PFF1 Vacuolar membrane protease, Saccharomyces cerevisiae

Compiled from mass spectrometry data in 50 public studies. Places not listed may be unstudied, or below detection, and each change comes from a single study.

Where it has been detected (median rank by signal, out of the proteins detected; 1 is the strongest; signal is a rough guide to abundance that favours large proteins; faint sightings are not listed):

cultured cells [no. 1800 of 3700 (40 studies, middle half 1500 to 2000)]

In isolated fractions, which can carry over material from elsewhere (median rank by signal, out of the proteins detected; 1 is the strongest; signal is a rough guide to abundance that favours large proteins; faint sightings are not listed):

cultured cells, vacuolar membrane [no. 24 of 2600 (1 study)]
cultured cells, vacuoles [no. 66 of 1600 (4 studies, 60 to 120)]
cultured cells, ER membranes, Elo3 immunoisolation [no. 110 of 2100 (1 study)]
cultured cells, ER membranes, Rtn1 immunoisolation [no. 140 of 2300 (1 study)]
cultured cells, carbonate-washed membranes [no. 230 of 2900 (1 study)]
cultured cells, crude membranes [no. 600 of 3500 (1 study)]
cultured cells, 6,000 g pellet [no. 650 of 4000 (1 study)]
cultured cells, nucleus [no. 1000 of 3400 (1 study)]
cultured cells, 12,000 g pellet [no. 1100 of 3600 (1 study)]

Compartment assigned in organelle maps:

vacuole [yeast cells]

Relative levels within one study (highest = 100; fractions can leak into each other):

fractions of cultured cells: carbonate-washed membranes 100, ER membranes, Rtn1 immunoisolation 65, crude membranes 46, whole 17
fractions of cultured cells: 6,000 g pellet 100, 3,000 g pellet 46, 12,000 g pellet 40, 1,000 g pellet 28, down to 24,000 g pellet 8

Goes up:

whole-cell extracts of Saccharomyces cerevisiae cells sorted by replicative age; replicatively aged vs young cells, both under caloric restriction: 8.9× (n=3)

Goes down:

clarified lysate of Saccharomyces cerevisiae BY4742 cells from log-phase culture; desiccated and rehydrated soluble fraction vs total lysate: 3.3× (n=3)
whole-cell homogenate of Saccharomyces cerevisiae (strain SSY122) cells grown in SCD medium; 2 ug/ml tunicamycin (3 h) vs untreated: 1.7× (n=3)

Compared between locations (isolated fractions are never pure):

Saccharomyces cerevisiae cells expressing Elo3 bait grown in SCD complete medium; Elo3-isolated ER membranes vs whole cell lysate: 16× higher (n=3)
Saccharomyces cerevisiae cells expressing Rtn1 bait grown in SCD complete medium; Rtn1-isolated ER membranes vs whole cell lysate: 12× higher (n=3)

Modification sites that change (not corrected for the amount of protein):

S535 and/or S538 phosphorylation (P38244): Saccharomyces cerevisiae BY4741 cells; starvation vs exponential growth: 21× lower (n=2)
S608 phosphorylation (P38244): Saccharomyces cerevisiae cells grown in SD medium; 8 days of starvation vs exponential growth, both untreated: quantified only in exponential untreated (n=3)